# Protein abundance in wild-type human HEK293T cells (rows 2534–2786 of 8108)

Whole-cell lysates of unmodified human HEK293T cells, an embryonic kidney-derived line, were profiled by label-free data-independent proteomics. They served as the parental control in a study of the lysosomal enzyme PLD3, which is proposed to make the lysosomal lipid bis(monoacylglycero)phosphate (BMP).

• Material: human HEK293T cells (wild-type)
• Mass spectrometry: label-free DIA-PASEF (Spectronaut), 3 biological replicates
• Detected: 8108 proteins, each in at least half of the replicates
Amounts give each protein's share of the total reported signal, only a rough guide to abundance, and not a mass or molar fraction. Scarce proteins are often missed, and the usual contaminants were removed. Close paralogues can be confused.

ADPRM (Manganese-dependent ADP-ribose/CDP-alcohol diphosphatase) [Q3LIE5]: 72 ppm; PDLIM7 (PDZ and LIM domain protein 7) [Q9NR12]: 72 ppm; CADM1 (Cell adhesion molecule 1) [Q9BY67]: 72 ppm; DCK (Deoxycytidine kinase) [P27707]: 72 ppm; WDR11 (WD repeat-containing protein 11) [Q9BZH6]: 72 ppm; TRIOBP (TRIO and F-actin-binding protein) [Q9H2D6]: 72 ppm; SCARB2 (Lysosome membrane protein 2) [Q14108]: 71 ppm; MRPL19 (Large ribosomal subunit protein bL19m) [P49406]: 71 ppm; Q59ET7 (thioredoxin-disulfide reductase): 71 ppm; MVB12A (Multivesicular body subunit 12A) [Q96EY5]: 71 ppm; ATP5MK (ATP synthase F(0) complex subunit k, mitochondrial) [Q96IX5]: 71 ppm; POLR3E (DNA-directed RNA polymerase III subunit RPC5) [Q9NVU0]: 71 ppm; WASH (Actin nucleation promoting factor) [A9QQ22]: 71 ppm; TJP1 (Tight junction protein 1) [Q07157]: 71 ppm; UQCC1 (Ubiquinol-cytochrome c reductase complex assembly factor 1) [Q9NVA1]: 71 ppm; TFAM (Transcription factor A, mitochondrial) [Q00059]: 71 ppm; VAPB (Vesicle-associated membrane protein-associated protein B/C) [O95292]: 71 ppm; MAP7D1 (MAP7 domain-containing protein 1) [Q3KQU3]: 71 ppm; ZNG1A (Zinc-regulated GTPase metalloprotein activator 1A) [Q9BRT8]: 71 ppm; ACSL4 (Long-chain-fatty-acid--CoA ligase 4) [O60488]: 71 ppm; MKRN2 (E3 ubiquitin-protein ligase makorin-2) [Q9H000]: 71 ppm; UTP25 (U3 small nucleolar RNA-associated protein 25 homolog) [Q68CQ4]: 71 ppm; BID (BH3-interacting domain death agonist) [P55957]: 71 ppm; SNRPB2 (U2 small nuclear ribonucleoprotein B'') [P08579]: 71 ppm; IRF2BP1 (Interferon regulatory factor 2-binding protein 1) [Q8IU81]: 71 ppm.
FXR2 (FMR1 autosomal homolog 2) [A0A994J7P9]: 71 ppm; PELO (Protein pelota homolog) [Q9BRX2]: 71 ppm; XRCC1 (DNA repair protein XRCC1) [P18887]: 71 ppm; SNAP47 (Synaptosomal-associated protein 47) [Q5SQN1]: 71 ppm; PRIM1 (DNA primase small subunit) [P49642]: 71 ppm; IK (Protein Red) [Q13123]: 71 ppm; ARL8A (ADP-ribosylation factor-like protein 8A) [Q96BM9]: 71 ppm; PPP2R5C (Serine/threonine-protein phosphatase 2A 56 kDa regulatory subunit gamma isoform) [Q13362]: 70 ppm; B7Z2P6 (Peroxisomal biogenesis factor 19): 70 ppm; STXBP1 (Syntaxin-binding protein 1) [P61764]: 70 ppm; STK3 (Serine/threonine-protein kinase 3) [Q13188]: 70 ppm; ANKRD17 (Ankyrin repeat domain-containing protein 17) [O75179]: 70 ppm; AP1S1 (AP-1 complex subunit sigma-1A) [P61966]: 70 ppm; NKRF (NFKB repressing factor) [A0A8I5KX72]: 70 ppm; MRPS11 (Small ribosomal subunit protein uS11m) [P82912]: 70 ppm; PKN1 (Serine/threonine-protein kinase N1) [Q16512]: 70 ppm; ABCC1 (Multidrug resistance-associated protein 1) [P33527]: 70 ppm; ABI2 (Abl interactor 2) [Q9NYB9]: 70 ppm; CDC27 (Cell division cycle protein 27 homolog) [P30260]: 70 ppm; ADK (Adenosine kinase) [P55263]: 70 ppm; GBA1 (Lysosomal acid glucosylceramidase) [P04062]: 70 ppm; COMMD2 (COMM domain-containing protein 2) [Q86X83]: 70 ppm; NAA20 (N-alpha-acetyltransferase 20) [P61599]: 70 ppm; YIPF2 (Protein YIPF2) [Q9BWQ6]: 70 ppm; NEFL (Neurofilament light polypeptide) [P07196]: 70 ppm.
HM13 (Signal peptide peptidase) [Q8TCT9]: 70 ppm; TRIP6 (Thyroid receptor-interacting protein 6) [Q15654]: 70 ppm; PLCB3 (1-phosphatidylinositol 4,5-bisphosphate phosphodiesterase beta-3) [Q01970]: 70 ppm; RTCA (RNA 3'-terminal phosphate cyclase) [O00442]: 70 ppm; PEA15 (Astrocytic phosphoprotein PEA-15) [Q15121]: 70 ppm; ARL2BP (ADP-ribosylation factor-like protein 2-binding protein) [Q9Y2Y0]: 70 ppm; TIMELESS (Protein timeless homolog) [Q9UNS1]: 70 ppm; SAMM50 (Sorting and assembly machinery component 50 homolog) [Q9Y512]: 70 ppm; FAM21A (FAM21A protein) [B7ZME8]: 70 ppm; CTBP2 (C-terminal-binding protein 2) [P56545]: 70 ppm; NUDT2 (Bis(5'-nucleosyl)-tetraphosphatase [asymmetrical]) [P50583]: 70 ppm; CWC22 (Pre-mRNA-splicing factor CWC22 homolog) [Q9HCG8]: 70 ppm; PRPF3 (U4/U6 small nuclear ribonucleoprotein Prp3) [O43395]: 70 ppm; XPO6 (Exportin-6) [Q96QU8]: 70 ppm; GLTP (Glycolipid transfer protein) [Q9NZD2]: 70 ppm; SELENBP1 (Methanethiol oxidase) [Q13228]: 70 ppm; UTP18 (U3 small nucleolar RNA-associated protein 18 homolog) [Q9Y5J1]: 70 ppm; PCYT1A (Choline-phosphate cytidylyltransferase A) [P49585]: 69 ppm; POLR2G (DNA-directed RNA polymerase II subunit RPB7) [P62487]: 69 ppm; MED16 (Mediator of RNA polymerase II transcription subunit 16) [Q9Y2X0]: 69 ppm; NBN (Nibrin) [O60934]: 69 ppm; DDX49 (Probable ATP-dependent RNA helicase DDX49) [Q9Y6V7]: 69 ppm; MPP2 (MAGUK p55 scaffold protein 2) [A0A0A0MRU0]: 69 ppm; SMARCAD1 (SWI/SNF-related matrix-associated actin-dependent regulator of chromatin subfamily A containing DEAD/H box 1) [Q9H4L7]: 69 ppm; CNOT11 (CCR4-NOT transcription complex subunit 11) [Q9UKZ1]: 69 ppm.
MRPL50 (Large ribosomal subunit protein mL50) [Q8N5N7]: 69 ppm; C1orf52 (UPF0690 protein C1orf52) [Q8N6N3]: 69 ppm; ABT1 (Activator of basal transcription 1) [Q9ULW3]: 69 ppm; TNPO2 (Transportin-2) [O14787]: 69 ppm; ECSIT (Evolutionarily conserved signaling intermediate in Toll pathway, mitochondrial) [Q9BQ95]: 69 ppm; ISCA2 (Iron-sulfur cluster assembly 2 homolog, mitochondrial) [Q86U28]: 69 ppm; VPS35L (VPS35 endosomal protein-sorting factor-like) [Q7Z3J2]: 69 ppm; CDC45 (Cell division control protein 45 homolog) [O75419]: 69 ppm; C9orf78 (Splicing factor C9orf78) [Q9NZ63]: 69 ppm; USP28 (Ubiquitin carboxyl-terminal hydrolase 28) [Q96RU2]: 69 ppm; POLE2 (DNA polymerase epsilon subunit 2) [P56282]: 69 ppm; PIK3R4 (Phosphoinositide 3-kinase regulatory subunit 4) [Q99570]: 69 ppm; ARPP19 (cAMP regulated phosphoprotein 19) [H3BMD8]: 69 ppm; NUP42 (Nucleoporin NUP42) [O15504]: 69 ppm; CDK5RAP2 (CDK5 regulatory subunit-associated protein 2) [Q96SN8]: 69 ppm; ATP6V0A1 (V-type proton ATPase 116 kDa subunit a 1) [Q93050]: 69 ppm; JUN (Transcription factor Jun) [P05412]: 69 ppm; PPM1B (Protein phosphatase 1B) [O75688]: 68 ppm; LAMTOR2 (Ragulator complex protein LAMTOR2) [Q9Y2Q5]: 68 ppm; DIDO1 (Death-inducer obliterator 1) [Q9BTC0]: 68 ppm; ATPAF2 (ATP synthase mitochondrial F1 complex assembly factor 2) [Q8N5M1]: 68 ppm; CYB5R3 (NADH-cytochrome b5 reductase 3) [P00387]: 68 ppm; CAB39 (Calcium-binding protein 39) [Q9Y376]: 68 ppm; TOLLIP (Toll-interacting protein) [Q9H0E2]: 68 ppm; MCMBP (Mini-chromosome maintenance complex-binding protein) [Q9BTE3]: 68 ppm.
SDHD (Succinate dehydrogenase [ubiquinone] cytochrome b small subunit, mitochondrial) [O14521]: 68 ppm; hCG_1984214 (HCG1984214, isoform CRA_a) [I3L0E3]: 68 ppm; RAP1GDS1 (Rap1 GTPase-GDP dissociation stimulator 1) [P52306]: 68 ppm; DCAF13 (DDB1- and CUL4-associated factor 13) [Q9NV06]: 68 ppm; GPD2 (Glycerol-3-phosphate dehydrogenase, mitochondrial) [P43304]: 68 ppm; GMDS (GDP-mannose 4,6 dehydratase) [O60547]: 68 ppm; AKAP1 (A-kinase anchor protein 1, mitochondrial) [Q92667]: 68 ppm; PHC2 (Polyhomeotic-like protein 2) [Q8IXK0]: 68 ppm; DENND4A (C-myc promoter-binding protein) [Q7Z401]: 68 ppm; MON2 (Protein MON2 homolog) [Q7Z3U7]: 68 ppm; ANXA1 (Annexin A1) [P04083]: 68 ppm; MARS2 (Methionine--tRNA ligase, mitochondrial) [Q96GW9]: 68 ppm; CNOT7 (CCR4-NOT transcription complex subunit 7) [Q9UIV1]: 68 ppm; ANAPC1 (Anaphase-promoting complex subunit 1) [Q9H1A4]: 68 ppm; PRKACB (cAMP-dependent protein kinase catalytic subunit beta) [P22694]: 68 ppm; DDX54 (ATP-dependent RNA helicase DDX54) [Q8TDD1]: 68 ppm; PLOD2 (Procollagen-lysine,2-oxoglutarate 5-dioxygenase 2) [O00469]: 67 ppm; CEP97 (Centrosomal protein of 97 kDa) [Q8IW35]: 67 ppm; USP15 (Ubiquitin carboxyl-terminal hydrolase 15) [Q9Y4E8]: 67 ppm; DPH2 (2-(3-amino-3-carboxypropyl)histidine synthase subunit 2) [Q9BQC3]: 67 ppm; OVCA2 (Esterase OVCA2) [Q8WZ82]: 67 ppm; VWA8 (von Willebrand factor A domain-containing protein 8) [A3KMH1]: 67 ppm; UQCRFS1 (Cytochrome b-c1 complex subunit Rieske, mitochondrial) [P47985]: 67 ppm; COA3 (Cytochrome c oxidase assembly factor 3 homolog, mitochondrial) [Q9Y2R0]: 67 ppm; LAMTOR5 (Ragulator complex protein LAMTOR5) [O43504]: 67 ppm.
HIKESHI (Protein Hikeshi) [Q53FT3]: 67 ppm; POFUT1 (GDP-fucose protein O-fucosyltransferase 1) [Q9H488]: 67 ppm; RALY (RNA-binding protein Raly) [Q9UKM9]: 67 ppm; STAT5B (Signal transducer and activator of transcription 5B) [P51692]: 67 ppm; CHRAC1 (Chromatin accessibility complex protein 1) [Q9NRG0]: 67 ppm; CUL4A (Cullin-4A) [Q13619]: 67 ppm; RETREG3 (Reticulophagy regulator 3) [Q86VR2]: 67 ppm; INTS9 (Integrator complex subunit 9) [Q9NV88]: 67 ppm; TECR (Very-long-chain enoyl-CoA reductase) [Q9NZ01]: 67 ppm; C19orf25 (UPF0449 protein C19orf25) [Q9UFG5]: 67 ppm; A0A384MDZ1 (Epididymis secretory sperm binding protein): 67 ppm; CMTR1 (Cap-specific mRNA (nucleoside-2'-O-)-methyltransferase 1) [Q8N1G2]: 67 ppm; PPAN (Suppressor of SWI4 1 homolog) [Q9NQ55]: 66 ppm; UBE2S (Ubiquitin-conjugating enzyme E2 S) [Q16763]: 66 ppm; PNO1 (RNA-binding protein PNO1) [Q9NRX1]: 66 ppm; RBM5 (RNA-binding protein 5) [P52756]: 66 ppm; USP22 (Ubiquitin carboxyl-terminal hydrolase 22) [Q9UPT9]: 66 ppm; DCAF16 (DDB1- and CUL4-associated factor 16) [Q9NXF7]: 66 ppm; ARID1B (AT-rich interactive domain-containing protein 1B) [Q8NFD5]: 66 ppm; DNTTIP2 (Deoxynucleotidyltransferase terminal-interacting protein 2) [Q5QJE6]: 66 ppm; CDYL (Chromodomain Y-like protein) [Q9Y232]: 66 ppm; DERA (Deoxyribose-phosphate aldolase) [Q9Y315]: 66 ppm; APOO (MICOS complex subunit MIC26) [Q9BUR5]: 66 ppm; EYA3 (Protein phosphatase EYA3) [Q99504]: 66 ppm; KIF1A (Kinesin-like protein KIF1A) [Q12756]: 66 ppm.
MRPS28 (Small ribosomal subunit protein bS1m) [Q9Y2Q9]: 66 ppm; NCBP2 (Nuclear cap-binding protein subunit 2) [P52298]: 66 ppm; FOXRED1 (FAD-dependent oxidoreductase domain-containing protein 1) [Q96CU9]: 66 ppm; RABEP1 (Rab GTPase-binding effector protein 1) [Q15276]: 66 ppm; MED15 (Mediator of RNA polymerase II transcription subunit 15) [Q96RN5]: 66 ppm; BRD8 (Bromodomain-containing protein 8) [Q9H0E9]: 66 ppm; QTRT2 (Queuine tRNA-ribosyltransferase accessory subunit 2) [Q9H974]: 66 ppm; TBCC (Tubulin-specific chaperone C) [Q15814]: 66 ppm; MAPK9 (Mitogen-activated protein kinase 9) [P45984]: 66 ppm; SRPRB (Signal recognition particle receptor subunit beta) [Q9Y5M8]: 66 ppm; PPP1R12A (Protein phosphatase 1 regulatory subunit 12A) [O14974]: 66 ppm; ELP2 (Elongator complex protein 2) [Q6IA86]: 66 ppm; MSTO1 (Protein misato homolog 1) [Q9BUK6]: 66 ppm; ISG20L2 (Interferon-stimulated 20 kDa exonuclease-like 2) [Q9H9L3]: 66 ppm; YME1L1 (ATP-dependent zinc metalloprotease YME1L1) [Q96TA2]: 66 ppm; SDCBP (Syntenin-1) [O00560]: 66 ppm; NDUFB6 (NADH dehydrogenase [ubiquinone] 1 beta subcomplex subunit 6) [O95139]: 66 ppm; FLYWCH2 (FLYWCH family member 2) [Q96CP2]: 66 ppm; SLC4A1AP (Kanadaptin) [Q9BWU0]: 66 ppm; NRBP1 (Nuclear receptor-binding protein) [Q9UHY1]: 65 ppm; PPP2R1B (Serine/threonine-protein phosphatase 2A 65 kDa regulatory subunit A beta isoform) [P30154]: 65 ppm; RPUSD3 (Mitochondrial mRNA pseudouridine synthase RPUSD3) [Q6P087]: 65 ppm; NDUFAF4 (NADH dehydrogenase [ubiquinone] 1 alpha subcomplex assembly factor 4) [Q9P032]: 65 ppm; PACSIN3 (Protein kinase C and casein kinase substrate in neurons protein 3) [Q9UKS6]: 65 ppm; TUBAL3 (Tubulin alpha chain-like 3) [A6NHL2]: 65 ppm.
RBBP6 (E3 ubiquitin-protein ligase RBBP6) [Q7Z6E9]: 65 ppm; CSTF1 (Cleavage stimulation factor subunit 1) [Q05048]: 65 ppm; USP16 (Ubiquitin carboxyl-terminal hydrolase 16) [Q9Y5T5]: 65 ppm; RCC1L (RCC1-like G exchanging factor-like protein) [Q96I51]: 65 ppm; SLX9 (Ribosome biogenesis protein SLX9 homolog) [Q9NSI2]: 65 ppm; DCP1B (mRNA-decapping enzyme 1B) [Q8IZD4]: 65 ppm; SLC7A1 (High affinity cationic amino acid transporter 1) [P30825]: 65 ppm; UBE4B (Ubiquitin conjugation factor E4 B) [O95155]: 65 ppm; CBL (E3 ubiquitin-protein ligase CBL) [P22681]: 65 ppm; VPS53 (Vacuolar protein sorting-associated protein 53 homolog) [Q5VIR6]: 65 ppm; PLS1 (Plastin-1) [Q14651]: 65 ppm; TXLNG (Gamma-taxilin) [Q9NUQ3]: 65 ppm; SREK1 (Splicing regulatory glutamine/lysine-rich protein 1) [Q8WXA9]: 65 ppm; CHCHD2 (Coiled-coil-helix-coiled-coil-helix domain-containing protein 2) [Q9Y6H1]: 65 ppm; C11orf98 (Uncharacterized protein C11orf98) [E9PRG8]: 65 ppm; SPRYD4 (SPRY domain-containing protein 4) [Q8WW59]: 64 ppm; POLR3C (DNA-directed RNA polymerase III subunit RPC3) [Q9BUI4]: 64 ppm; B4DDQ8 (cDNA FLJ50439, highly similar to Phosphoglucomutase-1): 64 ppm; PHKB (Phosphorylase b kinase regulatory subunit beta) [Q93100]: 64 ppm; RIMOC1 (RAB7A-interacting MON1-CCZ1 complex subunit 1) [A6NDU8]: 64 ppm; BPHL (Serine hydrolase BPHL) [Q86WA6]: 64 ppm; MMTAG2 (Multiple myeloma tumor-associated protein 2) [Q9BU76]: 64 ppm; TIMM9 (Mitochondrial import inner membrane translocase subunit Tim9) [Q9Y5J7]: 64 ppm; MTCH2 (Mitochondrial carrier homolog 2) [Q9Y6C9]: 64 ppm; ACTR10 (Actin-related protein 10) [Q9NZ32]: 64 ppm.
RPIA (Ribose-5-phosphate isomerase) [P49247]: 64 ppm; HELLS (Lymphoid-specific helicase) [Q9NRZ9]: 64 ppm; RABGAP1 (Rab GTPase-activating protein 1) [Q9Y3P9]: 64 ppm; UBE3A (Ubiquitin-protein ligase E3A) [Q05086]: 64 ppm; BPTF (Bromodomain PHD finger transcription factor) [A0A2R8Y7Q1]: 64 ppm; PIK3C3 (Phosphatidylinositol 3-kinase catalytic subunit type 3) [Q8NEB9]: 64 ppm; SMG9 (Nonsense-mediated mRNA decay factor SMG9) [Q9H0W8]: 64 ppm; ATP6V1D (V-type proton ATPase subunit D) [Q9Y5K8]: 64 ppm; CCDC97 (Coiled-coil domain-containing protein 97) [Q96F63]: 64 ppm; MLLT11 (Protein AF1q) [Q13015]: 64 ppm; PDHX (Pyruvate dehydrogenase protein X component, mitochondrial) [O00330]: 64 ppm; PTPN1 (Tyrosine-protein phosphatase non-receptor type 1) [P18031]: 64 ppm; NDUFA11 (NADH dehydrogenase [ubiquinone] 1 alpha subcomplex subunit 11) [Q86Y39]: 64 ppm; COG1 (Conserved oligomeric Golgi complex subunit 1) [Q8WTW3]: 63 ppm; RRP7A (Ribosomal RNA-processing protein 7 homolog A) [Q9Y3A4]: 63 ppm; IFRD1 (Interferon-related developmental regulator 1) [O00458]: 63 ppm; LGALSL (Galectin-related protein) [Q3ZCW2]: 63 ppm; VPS28 (Vacuolar protein sorting-associated protein 28 homolog) [Q9UK41]: 63 ppm; ARMC6 (Armadillo repeat-containing protein 6) [Q6NXE6]: 63 ppm; RSRC2 (Arginine/serine-rich coiled-coil protein 2) [Q7L4I2]: 63 ppm; PHC3 (Polyhomeotic-like protein 3) [Q8NDX5]: 63 ppm; GTF2E1 (General transcription factor IIE subunit 1) [P29083]: 63 ppm; F8A1 (40-kDa huntingtin-associated protein) [P23610]: 63 ppm; C15orf40 (UPF0235 protein C15orf40) [Q8WUR7]: 63 ppm; YKT6 (Synaptobrevin homolog YKT6) [O15498]: 63 ppm.
DDX51 (ATP-dependent RNA helicase DDX51) [Q8N8A6]: 63 ppm; PTPRF (Receptor-type tyrosine-protein phosphatase F) [P10586]: 63 ppm; CNOT3 (CCR4-NOT transcription complex subunit 3) [O75175]: 63 ppm; PAIP1 (Polyadenylate-binding protein-interacting protein 1) [Q9H074]: 63 ppm; TTI1 (TELO2-interacting protein 1 homolog) [O43156]: 63 ppm; RAD23A (UV excision repair protein RAD23 homolog A) [P54725]: 63 ppm; PIP4K2C (Phosphatidylinositol 5-phosphate 4-kinase type-2 gamma) [Q8TBX8]: 63 ppm; PPP3CA (Protein phosphatase 3 catalytic subunit alpha) [Q08209]: 63 ppm; WDR18 (WD repeat-containing protein 18) [Q9BV38]: 63 ppm; TRIM24 (Transcription intermediary factor 1-alpha) [O15164]: 63 ppm; OTULIN (Ubiquitin thioesterase otulin) [Q96BN8]: 63 ppm; PDLIM3 (PDZ and LIM domain protein 3) [Q53GG5]: 63 ppm; ELF2 (ETS-related transcription factor Elf-2) [Q15723]: 63 ppm; CCDC12 (Coiled-coil domain-containing protein 12) [Q8WUD4]: 63 ppm; RBM12B (RNA-binding protein 12B) [Q8IXT5]: 63 ppm; GEMIN6 (Gem-associated protein 6) [Q8WXD5]: 63 ppm; MAP4K4 (Mitogen-activated protein kinase kinase kinase kinase 4) [O95819]: 62 ppm; DDX55 (ATP-dependent RNA helicase DDX55) [Q8NHQ9]: 62 ppm; MED4 (Mediator of RNA polymerase II transcription subunit 4) [U4PSC4]: 62 ppm; GSTCD (Glutathione S-transferase C-terminal domain-containing protein) [Q8NEC7]: 62 ppm; RNF214 (RING finger protein 214) [Q8ND24]: 62 ppm; C12orf57 (Protein C10) [Q99622]: 62 ppm; SRCAP (Helicase SRCAP) [Q6ZRS2]: 62 ppm; CISD2 (CDGSH iron-sulfur domain-containing protein 2) [Q8N5K1]: 62 ppm; CDH2 (Cadherin-2) [P19022]: 62 ppm.
MTR (Methionine synthase) [Q99707]: 62 ppm; PITHD1 (PITH domain-containing protein 1) [Q9GZP4]: 62 ppm; NRDE2 (Nuclear exosome regulator NRDE2) [Q9H7Z3]: 62 ppm.